# Dnaaf3 (Dynein assembly factor 3, axonemal) in Rattus norvegicus

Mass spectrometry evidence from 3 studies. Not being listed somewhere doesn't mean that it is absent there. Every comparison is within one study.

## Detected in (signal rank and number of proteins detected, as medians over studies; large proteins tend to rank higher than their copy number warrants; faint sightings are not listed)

• spermatids	#1900 of 4200 (1 study)
• spermatocytes	#2100 of 4300 (1 study)
• testis	#2800 of 4200 (2 studies, 2000 to 3600)